Title: BioID of dsRNA-binding-deficient ADAR1 p110 in interferon-alpha-treated human Flp-In T-REx 293 cells

The EAA mutant of ADAR1 p110 cannot bind double-stranded RNA. It was fused to the biotin ligase BirA* and expressed in human Flp-In T-REx 293 cells, and its biotinylated neighbours were captured and compared with those of BirA-GFP. Both lines received interferon alpha 2a (2000 IU/ml).

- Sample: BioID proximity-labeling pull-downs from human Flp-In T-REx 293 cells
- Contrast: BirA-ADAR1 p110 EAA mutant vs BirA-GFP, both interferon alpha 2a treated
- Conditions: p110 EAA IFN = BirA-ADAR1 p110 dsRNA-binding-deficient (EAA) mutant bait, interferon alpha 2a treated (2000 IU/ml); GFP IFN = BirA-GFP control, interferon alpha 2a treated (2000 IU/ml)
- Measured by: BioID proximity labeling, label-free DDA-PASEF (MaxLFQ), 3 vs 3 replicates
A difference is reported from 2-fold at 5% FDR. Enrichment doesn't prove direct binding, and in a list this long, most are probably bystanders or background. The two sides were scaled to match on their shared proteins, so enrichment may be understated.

Of 518 proteins tested, 161 were enriched.

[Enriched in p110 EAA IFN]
Gene	Protein	Factor
TOX4	TOX high mobility group box family member 4	4.7×
SLC25A5	ADP/ATP translocase 2	4×
RPL18A	Large ribosomal subunit protein eL20	3.7×
RPS8	Small ribosomal subunit protein eS8	3.6×
DHX9	ATP-dependent RNA helicase A	3.4×
PRMT1	Protein arginine N-methyltransferase 1	2.8×
RACK1	Small ribosomal subunit protein RACK1	2.8×
CHD8	Chromodomain-helicase-DNA-binding protein 8	2.7×
RPL24	Large ribosomal subunit protein eL24	2.6×
DDX27	Probable ATP-dependent RNA helicase DDX27	2.6×
XAB2	Pre-mRNA-splicing factor SYF1	2.4×
RPS6	Small ribosomal subunit protein eS6	2.4×
DDX39B	Spliceosome RNA helicase DDX39B	2.4×
DDX21	Nucleolar RNA helicase 2	2.4×
SAP30BP	SAP30-binding protein	2.4×
TOP2A	DNA topoisomerase 2-alpha	2.3×
RBM39	RNA-binding protein 39	2.3×
CHD4	Chromodomain-helicase-DNA-binding protein 4	2.3×
TUBA1B	Tubulin alpha-1B chain	2.2×
PARP1	Poly [ADP-ribose] polymerase 1	2.1×
PFN1	Profilin-1	2.1×
AP3D1	AP-3 complex subunit delta-1	2.1×
PML	Protein PML	2.1×
PRKDC	DNA-dependent protein kinase catalytic subunit	2.1×
ZBTB33	Transcriptional regulator Kaiso	2.1×
ZNF318	Zinc finger protein 318	2×
XRCC6	X-ray repair cross-complementing protein 6	2×
RPL18	Large ribosomal subunit protein eL18	2×
SUPT16H	FACT complex subunit SPT16	2×

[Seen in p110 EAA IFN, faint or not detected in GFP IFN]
Gene name	Description	Replicates detected
ADAR	Double-stranded RNA-specific adenosine deaminase	3/3
ESYT1	Extended synaptotagmin-1	3/3
TRIR	Telomerase RNA component interacting RNase	3/3
ZFR	Zinc finger RNA-binding protein	3/3
ADNP	Activity-dependent neuroprotector homeobox protein	3/3
CPSF6	Cleavage and polyadenylation specificity factor subunit 6	3/3
KIF4A	Chromosome-associated kinesin KIF4A	3/3
BAZ1B	Tyrosine-protein kinase BAZ1B	3/3
RPL11	Large ribosomal subunit protein uL5	3/3
KIF20B	Kinesin-like protein KIF20B	3/3
SUB1	Activated RNA polymerase II transcriptional coactivator p15	3/3
CBX1	Chromobox protein homolog 1	3/3
SRSF11	Serine/arginine-rich splicing factor 11	3/3
SLC25A6	ADP/ATP translocase 3	3/3
FBL	rRNA 2'-O-methyltransferase fibrillarin	3/3
PRPF8	Pre-mRNA-processing-splicing factor 8	3/3
PSME3	Proteasome activator complex subunit 3	3/3
TUT4	Terminal uridylyltransferase 4	3/3
ACOT7	Cytosolic acyl coenzyme A thioester hydrolase	3/3
ARID3B	AT-rich interactive domain-containing protein 3B	3/3
ILF3	Interleukin enhancer-binding factor 3	3/3
HEATR1	HEAT repeat-containing protein 1	3/3
NAT10	RNA cytidine acetyltransferase	3/3
RPL3	Large ribosomal subunit protein uL3	3/3
PRMT5	Protein arginine N-methyltransferase 5	3/3
RNF113A	E3 ubiquitin-protein ligase RNF113A	3/3
TRIM25	E3 ubiquitin/ISG15 ligase TRIM25	3/3
PRPF3	U4/U6 small nuclear ribonucleoprotein Prp3	3/3
PCF11	Pre-mRNA cleavage complex 2 protein Pcf11	3/3
RPA1	Replication protein A 70 kDa DNA-binding subunit	3/3
CDC5L	Cell division cycle 5-like protein	3/3
CAD	Multifunctional protein CAD	3/3
BUB3	Mitotic checkpoint protein BUB3	3/3
CIC	Protein capicua homolog	3/3
MED1	Mediator of RNA polymerase II transcription subunit 1	3/3
MYBBP1A	Myb-binding protein 1A	3/3
COPA	Coatomer subunit alpha	3/3
SCAF4	SR-related and CTD-associated factor 4	3/3
MSH6	DNA mismatch repair protein Msh6	3/3
DHX30	ATP-dependent RNA helicase DHX30	3/3
POP1	Ribonucleases P/MRP protein subunit POP1	3/3
RCC2	Protein RCC2	3/3
RNPS1	RNA-binding protein with serine-rich domain 1	3/3
CCNK	Cyclin-K	3/3
CRNKL1	Crooked neck-like protein 1	3/3
MTA1	Metastasis-associated protein MTA1	3/3
DDX10	Probable ATP-dependent RNA helicase DDX10	3/3
NARS1	Asparagine--tRNA ligase, cytoplasmic	3/3
GNB1	Guanine nucleotide-binding protein G(I)/G(S)/G(T) subunit beta-1	3/3
PFAS	Phosphoribosylformylglycinamidine synthase	3/3
PPIL4	Peptidyl-prolyl cis-trans isomerase-like 4	3/3
HUWE1	E3 ubiquitin-protein ligase HUWE1	3/3
ZBTB9	Zinc finger and BTB domain-containing protein 9	3/3
HNRNPR	Heterogeneous nuclear ribonucleoprotein R	3/3
GTF2F2	General transcription factor IIF subunit 2	3/3
NOL11	Nucleolar protein 11	3/3
KIF23	Kinesin-like protein KIF23	3/3
DHX38	Pre-mRNA-splicing factor ATP-dependent RNA helicase PRP16	3/3
PPIG	Peptidyl-prolyl cis-trans isomerase G	3/3
POLA1	DNA polymerase alpha catalytic subunit	3/3
CDK12	Cyclin-dependent kinase 12	3/3
KMT2A	Histone-lysine N-methyltransferase 2A	3/3
PRDX4	Peroxiredoxin-4	3/3
BRCA1	Breast cancer type 1 susceptibility protein	3/3
GSE1	Genetic suppressor element 1	3/3
NACC1	Nucleus accumbens-associated protein 1	3/3
TCF20	Transcription factor 20	3/3
MCM5	DNA replication licensing factor MCM5	3/3
EIF4H	Eukaryotic translation initiation factor 4H	3/3
MARS1	Methionine--tRNA ligase, cytoplasmic	3/3
PNISR	Arginine/serine-rich protein PNISR	3/3
PRCC	Proline-rich protein PRCC	3/3
AKAP17A	A-kinase anchor protein 17A	3/3
HDGFL2	Hepatoma-derived growth factor-related protein 2	3/3
EMSY	BRCA2-interacting transcriptional repressor EMSY	3/3
DNTTIP2	Deoxynucleotidyltransferase terminal-interacting protein 2	3/3
RPS9	Small ribosomal subunit protein uS4	3/3
COIL	Coilin	3/3
MCM3	DNA replication licensing factor MCM3	3/3
DNMT1	DNA (cytosine-5)-methyltransferase 1	3/3
SMAP	Small acidic protein	3/3
NBN	Nibrin	3/3
CCAR2	Cell cycle and apoptosis regulator protein 2	3/3
ARID1A	AT-rich interactive domain-containing protein 1A	3/3
PCNA	Proliferating cell nuclear antigen	3/3
HDAC1	Histone deacetylase 1	3/3
TAF1	Transcription initiation factor TFIID subunit 1	3/3
SETD2	Histone-lysine N-methyltransferase SETD2	3/3
AHCY	Adenosylhomocysteinase	3/3
EXOSC9	Exosome complex component RRP45	3/3
NCBP3	Nuclear cap-binding protein subunit 3	3/3
RAD21	Double-strand-break repair protein rad21 homolog	3/3
HADHA	Trifunctional enzyme subunit alpha, mitochondrial	3/3
RPL9	Large ribosomal subunit protein uL6	3/3
GTF2I	General transcription factor II-I	3/3
WDR77	Methylosome protein WDR77	3/3
PSME3IP1	PSME3-interacting protein	3/3
BRIP1	Fanconi anemia group J protein	3/3
LENG8	Leukocyte receptor cluster member 8	3/3
VDAC3	Non-selective voltage-gated ion channel VDAC3	3/3
EP400	E1A-binding protein p400	3/3
NSUN2	RNA cytosine C(5)-methyltransferase NSUN2	3/3
HNRNPUL1	Heterogeneous nuclear ribonucleoprotein U-like protein 1	3/3
PPM1G	Protein phosphatase 1G	3/3
TASOR	Protein TASOR	3/3
WDR36	WD repeat-containing protein 36	3/3
CHERP	Calcium homeostasis endoplasmic reticulum protein	3/3
RPS11	Small ribosomal subunit protein uS17	3/3
TUBA1C	Tubulin alpha-1C chain	3/3
SRSF5	Serine/arginine-rich splicing factor 5	3/3
SYNCRIP	Heterogeneous nuclear ribonucleoprotein Q	3/3
ZNF451	E3 SUMO-protein ligase ZNF451	3/3
SLU7	Pre-mRNA-splicing factor SLU7	3/3
EIF3D	Eukaryotic translation initiation factor 3 subunit D	3/3
SRCAP	Helicase SRCAP	3/3
DGCR8	Microprocessor complex subunit DGCR8	3/3
ARF3	ADP-ribosylation factor 3	3/3
HNRNPF	Heterogeneous nuclear ribonucleoprotein F	3/3
BPTF	Nucleosome-remodeling factor subunit BPTF	3/3
TSHZ3	Teashirt homolog 3	3/3
CSE1L	Exportin-2	3/3
HNRNPA3	Heterogeneous nuclear ribonucleoprotein A3	3/3
RBM33	RNA-binding protein 33	3/3
NPLOC4	Nuclear protein localization protein 4 homolog	3/3
SF1	Splicing factor 1	3/3
SUPT5H	Transcription elongation factor SPT5	3/3
XRN2	5'-3' exoribonuclease 2	3/3
TOP2B	DNA topoisomerase 2-beta	3/3
MGA	MAX gene-associated protein	3/3
ALDOA	Fructose-bisphosphate aldolase A	3/3
DKC1	H/ACA ribonucleoprotein complex subunit DKC1	3/3
HIVEP1	Zinc finger protein 40	3/3

The enriched set mixes chromatin and transcription proteins (TOX4, CHD8, CHD4, Kaiso, BAZ1B, SRCAP, CBX1, PML) with RNA-processing factors such as XAB2, RBM39, CPSF6 and SRSF11. DNA-repair proteins PARP1, PRKDC and XRCC6 are also modestly enriched.